## MMRN2, Multimerin-2, Macaca mulatta

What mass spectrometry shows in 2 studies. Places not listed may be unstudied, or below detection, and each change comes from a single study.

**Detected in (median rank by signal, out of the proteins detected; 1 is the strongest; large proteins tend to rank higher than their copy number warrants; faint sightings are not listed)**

- cerebrospinal fluid	no. 500 of 750 (1 study)
- thyroid gland	no. 2900 of 5000 (1 study)
- lung	no. 3800 of 6200 (1 study)
- adrenal gland	no. 4500 of 7100 (1 study)